# Atg7-deficient liver carrying p62 T352A versus control: mouse liver cytoplasmic proteome (rows 1–174 of 349)

These mice lack ATG7 in hepatocytes and carry a p62 T352A knock-in that cannot bind KEAP1. NRF2 activation through p62 bodies is therefore blocked while autophagy remains defective. Controls carry floxed Atg7 without Cre and wild-type p62.

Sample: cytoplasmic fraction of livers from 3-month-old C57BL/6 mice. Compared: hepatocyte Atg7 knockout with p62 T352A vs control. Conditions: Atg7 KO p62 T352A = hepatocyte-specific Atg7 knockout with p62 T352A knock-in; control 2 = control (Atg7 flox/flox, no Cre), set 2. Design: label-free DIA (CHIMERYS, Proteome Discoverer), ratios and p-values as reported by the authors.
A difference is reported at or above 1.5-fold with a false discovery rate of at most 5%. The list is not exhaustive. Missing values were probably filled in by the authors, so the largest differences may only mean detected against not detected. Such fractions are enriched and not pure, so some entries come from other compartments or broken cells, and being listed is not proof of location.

Of 6609 proteins compared, 326 were higher and 23 lower in “Atg7 KO p62 T352A” than in “control 2”.

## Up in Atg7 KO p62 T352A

| Gene name | Name | Fold |
| --- | --- | --- |
| Rsad2 | S-adenosylmethionine-dependent nucleotide dehydratase RSAD2 | 79× |
| Ifit1 | Antiviral innate immune response effector IFIT1 | 41× |
| Sult1e1 | Sulfotransferase 1E1 | 39× |
| Map1lc3a | Microtubule-associated protein 1 light chain 3 alpha | 35× |
| Sqstm1 | Sequestosome-1 | 30× |
| Oas1a | 2'-5'-oligoadenylate synthase 1A | 29× |
| Hebp2 | Heme-binding protein 2 | 19× |
| Oasl1 | 2'-5'-oligoadenylate synthase-like protein 1 | 18× |
| Stk39 | STE20/SPS1-related proline-alanine-rich protein kinase | 18× |
| Tuba8 | Tubulin alpha-8 chain | 17× |
| Ifi27l2b | Interferon alpha-inducible protein 27-like protein 2B | 16× |
| Ifit2 | Interferon-induced protein with tetratricopeptide repeats 2 | 15× |
| Golm1 | Golgi membrane protein 1 | 14× |
| Isg15 | Ubiquitin-like protein ISG15 | 14× |
| Cmpk2 | UMP-CMP kinase 2, mitochondrial | 13× |
| Mthfd1l | Monofunctional C1-tetrahydrofolate synthase, mitochondrial | 12× |
| Cd63 | CD63 antigen | 11× |
| Plaat3 | Phospholipase A and acyltransferase 3 | 10× |
| Pltp | Phospholipid transfer protein | 10× |
| Lcn2 | Neutrophil gelatinase-associated lipocalin | 10× |
| H2-Q7 | H-2 class I histocompatibility antigen, Q7 alpha chain | 9.6× |
| Fam241b | Protein FAM241B | 8.6× |
| Slc3a1 | Amino acid transporter heavy chain SLC3A1 | 8.4× |
| Ccpg1 | Cell cycle progression protein 1 | 8.3× |
| Tmem230 | Transmembrane protein 230 | 7.5× |
| Arhgef16 | Rho guanine nucleotide exchange factor 16 | 7.5× |
| Pros1 | Vitamin K-dependent protein S | 6.5× |
| Gvin1 | Interferon-induced very large GTPase 1 | 6.4× |
| Tap2 | Antigen peptide transporter 2 | 6.4× |
| Cc2d1b | Coiled-coil and C2 domain-containing protein 1B | 6.3× |
| Pls1 | Plastin-1 | 6.3× |
| Zbp1 | Z-DNA-binding protein 1 | 6.1× |
| Slc1a1 | Excitatory amino acid transporter 3 | 6× |
| Bscl2 | Seipin | 5.8× |
| Capg | Macrophage-capping protein | 5.7× |
| Gpx7 | Glutathione peroxidase 7 | 5.7× |
| Ano10 | Anoctamin-10 | 5.7× |
| Tex264 | Testis-expressed protein 264 homolog | 5.4× |
| Tmem43 | Transmembrane protein 43 | 5.2× |
| Gstm3 | Glutathione S-transferase Mu 3 | 5.2× |
| Tapbp | Tapasin | 5× |
| Tap1 | Antigen peptide transporter 1 | 4.8× |
| Slc15a3 | Solute carrier family 15 member 3 | 4.8× |
| Pygb | Glycogen phosphorylase, brain form | 4.5× |
| Plcg2 | 1-phosphatidylinositol 4,5-bisphosphate phosphodiesterase gamma-2 | 4.4× |
| Tsku | Tsukushi | 4.4× |
| Nbr1 | Next to BRCA1 gene 1 protein | 4.2× |
| Gabarapl2 | Gamma-aminobutyric acid receptor-associated protein-like 2 | 4.2× |
| Arpp19 | cAMP-regulated phosphoprotein 19 | 4.1× |
| S100a11 | Protein S100-A11 | 4.1× |
| Mpeg1 | Macrophage-expressed gene 1 protein | 4× |
| Slc25a17 | Peroxisomal membrane protein PMP34 | 4× |
| Keap1 | Kelch-like ECH-associated protein 1 | 3.9× |
| Hp | Haptoglobin | 3.8× |
| Ndc1 | Nucleoporin NDC1 | 3.8× |
| Prkar1a | cAMP-dependent protein kinase type I-alpha regulatory subunit | 3.8× |
| Tmem263 | Transmembrane protein 263 | 3.8× |
| Q9CRC3 | UPF0235 protein C15orf40 homolog | 3.8× |
| Tor2a | Torsin-2A | 3.7× |
| Ifih1 | Interferon-induced helicase C domain-containing protein 1 | 3.7× |
| Cyp2a5 | Cytochrome P450 2A5 | 3.6× |
| Ephx1 | Epoxide hydrolase 1 | 3.6× |
| Ergic2 | Endoplasmic reticulum-Golgi intermediate compartment protein 2 | 3.6× |
| Pigo | GPI ethanolamine phosphate transferase 3, catalytic subunit | 3.5× |
| S100a8 | Protein S100-A8 | 3.5× |
| Mgat5 | Alpha-1,6-mannosylglycoprotein 6-beta-N-acetylglucosaminyltransferase A | 3.4× |
| Ap3s1 | AP-3 complex subunit sigma-1 | 3.3× |
| C4bpa | C4b-binding protein | 3.3× |
| Uxs1 | UDP-glucuronic acid decarboxylase 1 | 3.3× |
| Gca | Grancalcin | 3.3× |
| Ermp1 | Endoplasmic reticulum metallopeptidase 1 | 3.3× |
| Tmem41a | Transmembrane protein 41A | 3.3× |
| Nudt13 | NAD(P)H pyrophosphatase NUDT13, mitochondrial | 3.2× |
| Plscr1 | Phospholipid scramblase 1 | 3.2× |
| Tmem82 | Transmembrane protein 82 | 3.2× |
| Ctps2 | CTP synthase 2 | 3.2× |
| Samd9l | Sterile alpha motif domain-containing protein 9-like | 3.2× |
| Xaf1 | XIAP-associated factor 1 | 3.1× |
| Itih3 | Inter-alpha-trypsin inhibitor heavy chain H3 | 3.1× |
| Aifm2 | Ferroptosis suppressor protein 1 | 3.1× |
| Ubac2 | Ubiquitin-associated domain-containing protein 2 | 3.1× |
| Tmx3 | Protein disulfide-isomerase TMX3 | 3× |
| Cdc23 | Cell division cycle protein 23 homolog | 3× |
| Acot9 | Acyl-coenzyme A thioesterase 9, mitochondrial | 3× |
| Tmem176b | Transmembrane protein 176B | 3× |
| Marcks | Myristoylated alanine-rich C-kinase substrate | 2.9× |
| Tmem62 | Transmembrane protein 62 | 2.9× |
| Uap1l1 | UDP-N-acetylhexosamine pyrophosphorylase-like protein 1 | 2.9× |
| Poglut3 | Protein O-glucosyltransferase 3 | 2.9× |
| Mcm6 | DNA replication licensing factor MCM6 | 2.9× |
| Tsc2 | Tuberin | 2.9× |
| Eppk1 | Epiplakin | 2.9× |
| Sptlc1 | Serine palmitoyltransferase 1 | 2.9× |
| Cybc1 | Cytochrome b-245 chaperone 1 | 2.8× |
| Rcn2 | Reticulocalbin-2 | 2.8× |
| Mlkl | Mixed lineage kinase domain-like protein | 2.8× |
| Alg11 | GDP-Man:Man(3)GlcNAc(2)-PP-Dol alpha-1,2-mannosyltransferase | 2.8× |
| Akt1s1 | Proline-rich AKT1 substrate 1 | 2.8× |
| Rnaset2b | Ribonuclease T2-B | 2.8× |
| Fmo5 | Flavin-containing monooxygenase 5 | 2.8× |
| Lasp1 | LIM and SH3 domain protein 1 | 2.7× |
| Ces2e | Pyrethroid hydrolase Ces2e | 2.7× |
| Acox3 | Peroxisomal acyl-coenzyme A oxidase 3 | 2.7× |
| Anxa5 | Annexin A5 | 2.7× |
| Prkaca | cAMP-dependent protein kinase catalytic subunit alpha | 2.7× |
| Trex1 | Three-prime repair exonuclease 1 | 2.6× |
| Acot8 | Acyl-coenzyme A thioesterase 8 | 2.6× |
| Ghdc | GH3 domain-containing protein | 2.6× |
| Abhd10 | Palmitoyl-protein thioesterase ABHD10, mitochondrial | 2.6× |
| Pex11b | Peroxisomal membrane protein 11B | 2.6× |
| Fbln1 | Fibulin-1 | 2.5× |
| Mrtfb | Myocardin-related transcription factor B | 2.5× |
| Slc35d2 | Nucleotide sugar transporter SLC35D2 | 2.5× |
| Dnajb9 | DnaJ homolog subfamily B member 9 | 2.5× |
| Bloc1s5 | Biogenesis of lysosome-related organelles complex 1 subunit 5 | 2.5× |
| Slc35d1 | Nucleotide sugar transporter SLC35D1 | 2.5× |
| Akr1b1 | Aldo-keto reductase family 1 member B1 | 2.5× |
| Ptgr1 | Prostaglandin reductase 1 | 2.5× |
| Ccdc43 | Coiled-coil domain-containing protein 43 | 2.5× |
| Aaas | Aladin | 2.5× |
| Clu | Clusterin | 2.5× |
| H2-D1 | H-2 class I histocompatibility antigen, D-B alpha chain | 2.5× |
| Map1lc3b | Microtubule-associated protein 1 light chain 3 beta | 2.5× |
| Ubap2 | Ubiquitin-associated protein 2 | 2.4× |
| Retreg3 | Reticulophagy regulator 3 | 2.4× |
| Erap1 | Endoplasmic reticulum aminopeptidase 1 | 2.4× |
| Hk2 | Hexokinase-2 | 2.4× |
| Htatip2 | Protein HTATIP2 | 2.4× |
| Acox2 | Peroxisomal acyl-coenzyme A oxidase 2 | 2.4× |
| Agps | Alkyldihydroxyacetonephosphate synthase, peroxisomal | 2.4× |
| Pigt | GPI-anchor transamidase component PIGT | 2.4× |
| Sigmar1 | Sigma non-opioid intracellular receptor 1 | 2.4× |
| Rce1 | CAAX prenyl protease 2 | 2.4× |
| Atg13 | Autophagy-related protein 13 | 2.4× |
| Smpd2 | Sphingomyelin phosphodiesterase 2 | 2.4× |
| Cisd2 | CDGSH iron-sulfur domain-containing protein 2 | 2.4× |
| Psmb8 | Proteasome subunit beta type-8 | 2.4× |
| Mgat1 | Alpha-1,3-mannosyl-glycoprotein 2-beta-N-acetylglucosaminyltransferase | 2.4× |
| F12 | Coagulation factor XII | 2.4× |
| Hsd17b12 | Very-long-chain 3-oxoacyl-CoA reductase | 2.4× |
| Tmem120a | Transmembrane protein 120A | 2.4× |
| Lemd2 | LEM domain-containing protein 2 | 2.3× |
| Abhd12 | Lysophosphatidylserine lipase ABHD12 | 2.3× |
| Vma21 | Vacuolar ATPase assembly integral membrane protein Vma21 | 2.3× |
| Atp2c1 | Calcium-transporting ATPase type 2C member 1 | 2.3× |
| Ilvbl | 2-hydroxyacyl-CoA lyase 2 | 2.3× |
| Agpat1 | 1-acyl-sn-glycerol-3-phosphate acyltransferase alpha | 2.3× |
| Sec62 | Translocation protein SEC62 | 2.3× |
| Bloc1s4 | Biogenesis of lysosome-related organelles complex 1 subunit 4 | 2.3× |
| Rnase4 | Ribonuclease 4 | 2.3× |
| Epg5 | Ectopic P granules protein 5 homolog | 2.3× |

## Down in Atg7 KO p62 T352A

| Gene name | Description | Fold |
| --- | --- | --- |
| Galc | Galactocerebrosidase | 8.4× |
| Epm2a | Laforin | 6.6× |
| Atg7 | Ubiquitin-like modifier-activating enzyme ATG7 | 4.5× |
| Zhx3 | Zinc fingers and homeoboxes protein 3 | 4.2× |
| Pla2g15 | Lysosomal phospholipase A and acyltransferase | 2.4× |
| Fgf1 | Fibroblast growth factor 1 | 2.3× |
| Macrod1 | ADP-ribose glycohydrolase MACROD1 | 2.2× |
| Ak4 | Adenylate kinase 4, mitochondrial | 2.1× |
| Gaa | Lysosomal alpha-glucosidase | 2.1× |
| Ctsf | Cathepsin F | 1.9× |
| Atg16l1 | Autophagy-related protein 16-1 | 1.9× |
| Scpep1 | Retinoid-inducible serine carboxypeptidase | 1.9× |
| Ethe1 | Persulfide dioxygenase ETHE1, mitochondrial | 1.9× |
| Lgals9 | Galectin-9 | 1.9× |
| Ogt | UDP-N-acetylglucosamine--peptide N-acetylglucosaminyltransferase 110 kDa subunit | 1.7× |
| Nmnat3 | Nicotinamide/nicotinic acid mononucleotide adenylyltransferase 3 | 1.6× |
| Vwa8 | von Willebrand factor A domain-containing protein 8 | 1.6× |
| Acot7 | Cytosolic acyl coenzyme A thioester hydrolase | 1.5× |
| Phka2 | Phosphorylase b kinase regulatory subunit alpha, liver isoform | 1.5× |
| Cps1 | Carbamoyl-phosphate synthase [ammonia], mitochondrial | 1.5× |
| Opa1 | Dynamin-like GTPase OPA1, mitochondrial | 1.5× |
| Asgr1 | Asialoglycoprotein receptor 1 | 1.5× |
| Atg3 | Ubiquitin-like-conjugating enzyme ATG3 | 1.5× |

p62 (Sqstm1) and LC3A accumulate, as expected when autophagy is blocked, and the ER-phagy receptor Ccpg1 rises. Interferon-stimulated proteins (Rsad2, Ifit1, Oas1a, Isg15) are raised. The strong NRF2 target signature of Atg7 loss is largely missing from the top of the list.